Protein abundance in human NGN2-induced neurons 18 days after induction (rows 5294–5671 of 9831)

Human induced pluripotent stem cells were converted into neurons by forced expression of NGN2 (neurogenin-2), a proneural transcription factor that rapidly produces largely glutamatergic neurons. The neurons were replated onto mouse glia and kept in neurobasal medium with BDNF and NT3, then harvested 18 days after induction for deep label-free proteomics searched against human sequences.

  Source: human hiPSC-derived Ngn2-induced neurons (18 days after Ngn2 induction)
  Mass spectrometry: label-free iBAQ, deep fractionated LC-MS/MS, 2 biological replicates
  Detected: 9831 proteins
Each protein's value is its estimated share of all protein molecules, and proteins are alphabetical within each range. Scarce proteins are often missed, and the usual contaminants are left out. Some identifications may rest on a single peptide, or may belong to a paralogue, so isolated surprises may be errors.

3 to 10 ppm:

| Gene name | Name |
| --- | --- |
| AAR2 | Protein AAR2 homolog |
| ABCB10 | ATP-binding cassette sub-family B member 10, mitochondrial |
| ABCD1 | ATP-binding cassette sub-family D member 1 |
| ABTB2 | Ankyrin repeat and BTB/POZ domain-containing protein 2 |
| ACAP3 | Arf-GAP with coiled-coil, ANK repeat and PH domain-containing protein 3 |
| ACSS3 | Acyl-CoA synthetase short-chain family member 3, mitochondrial |
| ADAM17 | Disintegrin and metalloproteinase domain-containing protein 17 |
| AFTPH | Aftiphilin |
| AGAP2 | Arf-GAP with GTPase, ANK repeat and PH domain-containing protein 2 |
| AGPAT3 | 1-acyl-sn-glycerol-3-phosphate acyltransferase gamma |
| AK5 | Adenylate kinase isoenzyme 5 |
| ALMS1 | Centrosome-associated protein ALMS1 |
| AMIGO1 | Amphoterin-induced protein 1 |
| ANO10 | Anoctamin-10 |
| ANO6 | Anoctamin-6 |
| APTX | Aprataxin |
| ARHGAP18 | Rho GTPase-activating protein 18 |
| ARHGAP26 | Rho GTPase-activating protein 26 |
| ARHGAP44 | Rho GTPase-activating protein 44 |
| ARHGEF10 | Rho guanine nucleotide exchange factor 10 |
| ARID4B | AT-rich interactive domain-containing protein 4B |
| ARL6 | ADP-ribosylation factor-like protein 6 |
| B3GALT6 | Beta-1,3-galactosyltransferase 6 |
| BAD | Bcl2-associated agonist of cell death |
| BCCIP | BRCA2 and CDKN1A-interacting protein |
| BNIP3L | BCL2/adenovirus E1B 19 kDa protein-interacting protein 3-like |
| BRI3BP | BRI3-binding protein |
| BRINP1 | BMP/retinoic acid-inducible neural-specific protein 1 |
| BST2 | Bone marrow stromal antigen 2 |
| BTBD2 | BTB/POZ domain-containing protein 2 |
| C1D | Nuclear nucleic acid-binding protein C1D |
| C1orf122 | Uncharacterized protein C1orf122 |
| C2orf69 | Mitochondrial protein C2orf69 |
| CABIN1 | Calcineurin-binding protein cabin-1 |
| CACNA2D3 | Voltage-dependent calcium channel subunit alpha-2/delta-3 |
| CAMKK1 | Calcium/calmodulin-dependent protein kinase kinase 1 |
| CBX2 | Chromobox protein homolog 2 |
| CCDC71 | Coiled-coil domain-containing protein 71 |
| CCDC9 | Coiled-coil domain-containing protein 9 |
| CCDC91 | Coiled-coil domain-containing protein 91 |
| CCM2 | Cerebral cavernous malformations 2 protein |
| CD55 | Complement decay-accelerating factor |
| CDC20 | Cell division cycle protein 20 homolog |
| CDCA7L | Cell division cycle-associated 7-like protein |
| CDH11 | Cadherin-11 |
| CDH7 | Cadherin-7 |
| CDK17 | Cyclin-dependent kinase 17 |
| CDK8 | Cyclin-dependent kinase 8 |
| CDKN2D | Cyclin-dependent kinase 4 inhibitor D |
| CETN2 | Centrin-2 |
| CHAF1B | Chromatin assembly factor 1 subunit B |
| CHD9 | Chromodomain-helicase-DNA-binding protein 9 |
| CHM | Rab proteins geranylgeranyltransferase component A 1 |
| CHST11 | Carbohydrate sulfotransferase 11 |
| CKAP2 | Cytoskeleton-associated protein 2 |
| CNTN5 | Contactin-5 |
| COG2 | Conserved oligomeric Golgi complex subunit 2 |
| COMMD7 | COMM domain-containing protein 7 |
| COX18 | Cytochrome c oxidase assembly protein COX18, mitochondrial |
| CRB2 | Protein crumbs homolog 2 |
| CSNK1G1 | Casein kinase I isoform gamma-1 |
| CTH | Cystathionine gamma-lyase |
| CWC27 | Spliceosome-associated protein CWC27 homolog |
| CXXC5 | CXXC-type zinc finger protein 5 |
| CYB561 | Transmembrane ascorbate-dependent reductase CYB561 |
| CYP4X1 | Cytochrome P450 4X1 |
| DACT3 | Dapper homolog 3 |
| DCAF5 | DDB1- and CUL4-associated factor 5 |
| DCAF8 | DDB1- and CUL4-associated factor 8 |
| DCTD | Deoxycytidylate deaminase |
| DDHD2 | Triacylglycerol hydrolase DDHD2 |
| DGKD | Diacylglycerol kinase delta |
| DIAPH3 | Protein diaphanous homolog 3 |
| DMAC2 | Distal membrane-arm assembly complex protein 2 |
| DMXL1 | DmX-like protein 1 |
| DNAH11 | Dynein axonemal heavy chain 11 |
| DNPH1 | 5-hydroxymethyl-dUMP N-hydrolase |
| DOLPP1 | Dolichyldiphosphatase 1 |
| DPF1 | Zinc finger protein neuro-d4 |
| DPPA4 | Developmental pluripotency-associated protein 4 |
| DROSHA | Ribonuclease 3 |
| ECEL1 | Endothelin-converting enzyme-like 1 |
| ECSIT | Evolutionarily conserved signaling intermediate in Toll pathway, mitochondrial |
| EEF1AKMT1 | EEF1A lysine methyltransferase 1 |
| EIF4EBP2 | Eukaryotic translation initiation factor 4E-binding protein 2 |
| ELOVL5 | Very long chain fatty acid elongase 5 |
| EPCAM | Epithelial cell adhesion molecule |
| EPHA2 | Ephrin type-A receptor 2 |
| EPHX2 | Bifunctional epoxide hydrolase 2 |
| ERCC3 | General transcription and DNA repair factor IIH helicase/translocase subunit XPB |
| ESRP2 | Epithelial splicing regulatory protein 2 |
| EXT2 | Exostosin-2 |
| EXTL2 | Exostosin-like 2 |
| EYA3 | Protein phosphatase EYA3 |
| FAM117B | Protein FAM117B |
| FAM131B | Protein FAM131B |
| FAM234B | Protein FAM234B |
| FAM8A1 | Protein FAM8A1 |
| FBLN1 | Fibulin-1 |
| FBN2 | Fibrillin-2 |
| FBXL19 | F-box/LRR-repeat protein 19 |
| FBXO38 | F-box only protein 38 |
| FBXO7 | F-box only protein 7 |
| FCHSD2 | F-BAR and double SH3 domains protein 2 |
| FDX2 | Ferredoxin-2, mitochondrial |
| FHL3 | Four and a half LIM domains protein 3 |
| FHOD3 | FH1/FH2 domain-containing protein 3 |
| FKBP7 | Peptidyl-prolyl cis-trans isomerase FKBP7 |
| FKRP | Ribitol 5-phosphate transferase FKRP |
| FRAS1 | Extracellular matrix organizing protein FRAS1 |
| FRMD5 | FERM domain-containing protein 5 |
| GCC1 | GRIP and coiled-coil domain-containing protein 1 |
| GDPGP1 | GDP-D-glucose phosphorylase 1 |
| GEMIN2 | Gem-associated protein 2 |
| GIGYF1 | GRB10-interacting GYF protein 1 |
| GINS3 | DNA replication complex GINS protein PSF3 |
| GLCCI1 | Glucocorticoid-induced transcript 1 protein |
| GLT8D1 | Glycosyltransferase 8 domain-containing protein 1 |
| GNL3L | Guanine nucleotide-binding protein-like 3-like protein |
| GNPDA2 | Glucosamine-6-phosphate deaminase 2 |
| GOLT1B | Vesicle transport protein GOT1B |
| GPBP1 | Vasculin |
| GPR107 | Protein GPR107 |
| GPR89B | Golgi pH regulator B |
| GRAMD1A | Protein Aster-A |
| GRIA4 | Glutamate receptor 4 |
| GUCY1A2 | Guanylate cyclase soluble subunit alpha-2 |
| GYG2 | Glycogenin-2 |
| HAUS6 | HAUS augmin-like complex subunit 6 |
| HECA | Headcase protein homolog |
| HELZ | Probable helicase with zinc finger domain |
| HEPACAM | Hepatic and glial cell adhesion molecule |
| HLA-B | HLA class I histocompatibility antigen, B alpha chain |
| HS2ST1 | Heparan sulfate 2-O-sulfotransferase 1 |
| HSF1 | Heat shock factor protein 1 |
| HYCC1 | Hyccin |
| IER3IP1 | Immediate early response 3-interacting protein 1 |
| IMP4 | U3 small nucleolar ribonucleoprotein protein IMP4 |
| ING4 | Inhibitor of growth protein 4 |
| INIP | SOSS complex subunit C |
| INTS2 | Integrator complex subunit 2 |
| INTS8 | Integrator complex subunit 8 |
| ISL2 | Insulin gene enhancer protein ISL-2 |
| ISY1 | Pre-mRNA-splicing factor ISY1 homolog |
| ITGA5 | Integrin alpha-5 |
| KBTBD4 | Kelch repeat and BTB domain-containing protein 4 |
| KDM4A | Lysine-specific demethylase 4A |
| KDM5A | Lysine-specific demethylase 5A |
| KDM5C | Lysine-specific demethylase 5C |
| KIF13B | Kinesin-like protein KIF13B |
| KIF7 | Kinesin-like protein KIF7 |
| KIN | DNA/RNA-binding protein KIN17 |
| LARP4 | La-related protein 4 |
| LIMD1 | LIM domain-containing protein 1 |
| LIX1L | LIX1-like protein |
| LRATD2 | Protein LRATD2 |
| LRCH3 | DISP complex protein LRCH3 |
| LRIG2 | Leucine-rich repeats and immunoglobulin-like domains protein 2 |
| LYAR | Cell growth-regulating nucleolar protein |
| MAL2 | Protein MAL2 |
| MAPK12 | Mitogen-activated protein kinase 12 |
| MAPK9 | Mitogen-activated protein kinase 9 |
| MARK4 | MAP/microtubule affinity-regulating kinase 4 |
| MAU2 | MAU2 chromatid cohesion factor homolog |
| MDP1 | Magnesium-dependent phosphatase 1 |
| MED18 | Mediator of RNA polymerase II transcription subunit 18 |
| MED8 | Mediator of RNA polymerase II transcription subunit 8 |
| MEN1 | Menin |
| METTL5 | rRNA N(6)-adenosine-methyltransferase METTL5 |
| MEX3B | RNA-binding protein MEX3B |
| MFSD10 | Major facilitator superfamily domain-containing protein 10 |
| MGAT5 | Alpha-1,6-mannosylglycoprotein 6-beta-N-acetylglucosaminyltransferase A |
| Mgu | Uroporphyrinogen-III synthase |
| MIEF1 | Mitochondrial dynamics protein MIEF1 |
| MLLT1 | Protein ENL |
| MMP14 | Matrix metalloproteinase-14 |
| MOCS2 | Molybdopterin synthase catalytic subunit |
| MON1A | Vacuolar fusion protein MON1 homolog A |
| MORC3 | MORC family CW-type zinc finger protein 3 |
| MPHOSPH6 | M-phase phosphoprotein 6 |
| MPHOSPH8 | M-phase phosphoprotein 8 |
| MRPL32 | Large ribosomal subunit protein bL32m |
| MRPL35 | Large ribosomal subunit protein bL35m |
| MRS2 | Magnesium transporter MRS2 homolog, mitochondrial |
| MSANTD2 | Myb/SANT-like DNA-binding domain-containing protein 2 |
| MTARC2 | Mitochondrial amidoxime reducing component 2 |
| MTIF3 | Translation initiation factor IF-3, mitochondrial |
| MTMR12 | Myotubularin-related protein 12 |
| MTSS1 | Protein MTSS 1 |
| MYH14 | Myosin-14 |
| N4BP2 | NEDD4-binding protein 2 |
| N4BP3 | NEDD4-binding protein 3 |
| NAA16 | N-alpha-acetyltransferase 16, NatA auxiliary subunit |
| NDUFAF5 | Arginine-hydroxylase NDUFAF5, mitochondrial |
| NEK3 | Serine/threonine-protein kinase Nek3 |
| NELL2 | Protein kinase C-binding protein NELL2 |
| NEPRO | Nucleolus and neural progenitor protein |
| NEU1 | Sialidase-1 |
| NEURL4 | Neuralized-like protein 4 |
| NLRP2 | NACHT, LRR and PYD domains-containing protein 2 |
| NOP10 | H/ACA ribonucleoprotein complex subunit 3 |
| NOP16 | Nucleolar protein 16 |
| NOP53 | Ribosome biogenesis protein NOP53 |
| NOS1AP | Carboxyl-terminal PDZ ligand of neuronal nitric oxide synthase protein |
| NPM3 | Nucleoplasmin-3 |
| NPTX1 | Neuronal pentraxin-1 |
| NR2C2 | Nuclear receptor subfamily 2 group C member 2 |
| NSUN6 | tRNA (cytosine(72)-C(5))-methyltransferase NSUN6 |
| NT5E | 5'-nucleotidase |
| NUB1 | NEDD8 ultimate buster 1 |
| NUDT10 | Diphosphoinositol polyphosphate phosphohydrolase 3-alpha |
| NUDT4 | Diphosphoinositol polyphosphate phosphohydrolase 2 |
| NUP42 | Nucleoporin NUP42 |
| OGFOD1 | Prolyl 3-hydroxylase OGFOD1 |
| ONECUT3 | One cut domain family member 3 |
| OSBPL10 | Oxysterol-binding protein-related protein 10 |
| OSBPL2 | Oxysterol-binding protein-related protein 2 |
| OSGEPL1 | tRNA N6-adenosine threonylcarbamoyltransferase, mitochondrial |
| OTUD4 | OTU domain-containing protein 4 |
| PACSIN3 | Protein kinase C and casein kinase substrate in neurons protein 3 |
| PALD1 | Paladin |
| PARD6B | Partitioning defective 6 homolog beta |
| PARP2 | Poly [ADP-ribose] polymerase 2 |
| PBLD | Phenazine biosynthesis-like domain-containing protein |
| PCDH7 | Protocadherin-7 |
| PCDHGC3 | Protocadherin gamma-C3 |
| PCGF2 | Polycomb group RING finger protein 2 |
| PCNT | Pericentrin |
| PCP4 | Calmodulin regulator protein PCP4 |
| PDE6D | Retinal rod rhodopsin-sensitive cGMP 3',5'-cyclic phosphodiesterase subunit delta |
| PEDS1 | Plasmanylethanolamine desaturase 1 |
| PGAP4 | GPI-N-acetylgalactosamine transferase PGAP4 |
| PGBD5 | PiggyBac transposable element-derived protein 5 |
| PHC2 | Polyhomeotic-like protein 2 |
| PHKA2 | Phosphorylase b kinase regulatory subunit alpha, liver isoform |
| PIANP | PILR alpha-associated neural protein |
| PIK3R2 | Phosphatidylinositol 3-kinase regulatory subunit beta |
| PJA2 | E3 ubiquitin-protein ligase Praja-2 |
| PLEKHM2 | Pleckstrin homology domain-containing family M member 2 |
| PNPLA4 | Patatin-like phospholipase domain-containing protein 4 |
| POLR2M | DNA-directed RNA polymerase II subunit GRINL1A, isoforms 4/5 |
| PPFIBP1 | Liprin-beta-1 |
| PPP1R1A | Protein phosphatase 1 regulatory subunit 1A |
| PPP1R3D | Protein phosphatase 1 regulatory subunit 3D |
| PPP2CA | Serine/threonine-protein phosphatase 2A catalytic subunit alpha isoform |
| PRIM1 | DNA primase small subunit |
| PRKAA2 | 5'-AMP-activated protein kinase catalytic subunit alpha-2 |
| PRKAR1B | cAMP-dependent protein kinase type I-beta regulatory subunit |
| PRMT7 | Protein arginine N-methyltransferase 7 |
| PRPF38B | Pre-mRNA-splicing factor 38B |
| PRRT1 | Proline-rich transmembrane protein 1 |
| PRSS23 | Serine protease 23 |
| PSD | PH and SEC7 domain-containing protein 1 |
| PSME3IP1 | PSME3-interacting protein |
| PTDSS1 | Phosphatidylserine synthase 1 |
| PTN | Pleiotrophin |
| PTPRN | Receptor-type tyrosine-protein phosphatase-like N |
| PTPRO | Receptor-type tyrosine-protein phosphatase O |
| PTS | 6-pyruvoyl tetrahydrobiopterin synthase |
| PUDP | Pseudouridine-5'-phosphatase |
| QPCTL | Glutaminyl-peptide cyclotransferase-like protein |
| RALGAPA2 | Ral GTPase-activating protein subunit alpha-2 |
| RANBP10 | Ran-binding protein 10 |
| RAP2B | Ras-related protein Rap-2b |
| RC3H1 | Roquin-1 |
| RHBDD2 | Rhomboid domain-containing protein 2 |
| RIC8B | Chaperone Ric-8B |
| RIMOC1 | RAB7A-interacting MON1-CCZ1 complex subunit 1 |
| RIMS3 | Regulating synaptic membrane exocytosis protein 3 |
| RINT1 | RAD50-interacting protein 1 |
| RIOK1 | Serine/threonine-protein kinase RIO1 |
| RIOK3 | Serine/threonine-protein kinase RIO3 |
| RNF181 | E3 ubiquitin-protein ligase RNF181 |
| RNF185 | E3 ubiquitin-protein ligase RNF185 |
| RNF31 | E3 ubiquitin-protein ligase RNF31 |
| RPAP2 | Putative RNA polymerase II subunit B1 CTD phosphatase RPAP2 |
| RPS6KA4 | Ribosomal protein S6 kinase alpha-4 |
| RRP8 | Ribosomal RNA-processing protein 8 |
| RTF2 | Replication termination factor 2 |
| RTN4RL2 | Reticulon-4 receptor-like 2 |
| S100A16 | Protein S100-A16 |
| SAMD4B | Protein Smaug homolog 2 |
| SAT2 | Thialysine N-epsilon-acetyltransferase |
| SDC2 | Syndecan-2 |
| SDF2L1 | Stromal cell-derived factor 2-like protein 1 |
| SELENOW | Selenoprotein W |
| SEMA3A | Semaphorin-3A |
| SERINC5 | Serine incorporator 5 |
| SHROOM3 | Protein Shroom3 |
| SIRPA | Tyrosine-protein phosphatase non-receptor type substrate 1 |
| SLC12A9 | Solute carrier family 12 member 9 |
| SLC16A2 | Monocarboxylate transporter 8 |
| SLC33A1 | Acetyl-coenzyme A transporter 1 |
| SLC35E1 | Solute carrier family 35 member E1 |
| SLC35F6 | Solute carrier family 35 member F6 |
| SLC44A1 | Choline transporter-like protein 1 |
| SLC6A17 | Sodium-dependent neutral amino acid transporter SLC6A17 |
| SLC7A14 | Solute carrier family 7 member 14 |
| SLC9A7 | Sodium/hydrogen exchanger 7 |
| SMAD2 | Mothers against decapentaplegic homolog 2 |
| SMAD3 | Mothers against decapentaplegic homolog 3 |
| SMARCA2 | SWI/SNF-related matrix-associated actin-dependent regulator of chromatin subfamily A member 2 |
| SMARCAL1 | SWI/SNF-related matrix-associated actin-dependent regulator of chromatin subfamily A-like protein 1 |
| SMCR8 | Guanine nucleotide exchange protein SMCR8 |
| SNRNP27 | U4/U6.U5 small nuclear ribonucleoprotein 27 kDa protein |
| SNX11 | Sorting nexin-11 |
| SPATA33 | Spermatogenesis-associated protein 33 |
| SPECC1 | Cytospin-B |
| SRA1 | Steroid receptor RNA activator 1 |
| ST7 | Suppressor of tumorigenicity 7 protein |
| ST8SIA2 | Alpha-2,8-sialyltransferase 8B |
| STAMBPL1 | AMSH-like protease |
| STOX2 | Storkhead-box protein 2 |
| SURF1 | Surfeit locus protein 1 |
| SURF6 | Surfeit locus protein 6 |
| SYNJ2 | Synaptojanin-2 |
| SYT4 | Synaptotagmin-4 |
| TAF10 | Transcription initiation factor TFIID subunit 10 |
| TAF6L | TAF6-like RNA polymerase II p300/CBP-associated factor-associated factor 65 kDa subunit 6L |
| TANGO6 | Transport and Golgi organization protein 6 homolog |
| TAX1BP3 | Tax1-binding protein 3 |
| TBC1D22B | TBC1 domain family member 22B |
| TBC1D7 | TBC1 domain family member 7 |
| TBP | TATA-box-binding protein |
| TCF12 | Transcription factor 12 |
| TDG | G/T mismatch-specific thymine DNA glycosylase |
| TDRD3 | Tudor domain-containing protein 3 |
| TDRKH | Tudor and KH domain-containing protein |
| TEFM | Transcription elongation factor, mitochondrial |
| THBS3 | Thrombospondin-3 |
| TK1 | Thymidine kinase, cytosolic |
| TLL2 | Tolloid-like protein 2 |
| TMEM120A | Transmembrane protein 120A |
| TMEM131 | Transmembrane protein 131 |
| TMEM169 | Transmembrane protein 169 |
| TMEM181 | Transmembrane protein 181 |
| TMEM192 | Transmembrane protein 192 |
| TMEM59L | Transmembrane protein 59-like |
| TMEM68 | DGAT1/2-independent enzyme synthesizing storage lipids |
| TMEM74B | Transmembrane protein 74B |
| TMOD1 | Tropomodulin-1 |
| TMPPE | Transmembrane protein with metallophosphoesterase domain |
| TOMM40L | Mitochondrial import receptor subunit TOM40B |
| TOPBP1 | DNA topoisomerase 2-binding protein 1 |
| TRAPPC13 | Trafficking protein particle complex subunit 13 |
| TRIM13 | E3 ubiquitin-protein ligase TRIM13 |
| TSC22D4 | TSC22 domain family protein 4 |
| TSPAN6 | Tetraspanin-6 |
| TSPYL4 | Testis-specific Y-encoded-like protein 4 |
| TSSC4 | U5 small nuclear ribonucleoprotein TSSC4 |
| TXNL4A | Thioredoxin-like protein 4A |
| UHRF2 | E3 ubiquitin-protein ligase UHRF2 |
| UNC13A | Protein unc-13 homolog A |
| URI1 | Unconventional prefoldin RPB5 interactor 1 |
| USP13 | Ubiquitin carboxyl-terminal hydrolase 13 |
| USP34 | Ubiquitin carboxyl-terminal hydrolase 34 |
| UTP4 | U3 small nucleolar RNA-associated protein 4 homolog |
| VAV3 | Guanine nucleotide exchange factor VAV3 |
| VEZF1 | Vascular endothelial zinc finger 1 |
| VMA22 | Vacuolar ATPase assembly protein VMA22 |
| VPS72 | Vacuolar protein sorting-associated protein 72 homolog |
| WDR20 | WD repeat-containing protein 20 |
| WDR4 | tRNA (guanine-N(7)-)-methyltransferase non-catalytic subunit WDR4 |
| WDR73 | Integrator complex assembly factor WDR73 |
| WDR81 | WD repeat-containing protein 81 |
| WDR91 | WD repeat-containing protein 91 |
| WDTC1 | WD and tetratricopeptide repeats protein 1 |
| XKR7 | XK-related protein 7 |
| ZCCHC8 | Zinc finger CCHC domain-containing protein 8 |
| ZER1 | Protein zer-1 homolog |
| ZFHX3 | Zinc finger homeobox protein 3 |
| ZFYVE19 | Abscission/NoCut checkpoint regulator |
| ZFYVE9 | Zinc finger FYVE domain-containing protein 9 |
| ZNF622 | Cytoplasmic 60S subunit biogenesis factor ZNF622 |
| ZNF706 | Zinc finger protein 706 |
| ZNF93 | Zinc finger protein 93 |
| ZNG1B | Zinc-regulated GTPase metalloprotein activator 1B |
| ZNRD2 | Protein ZNRD2 |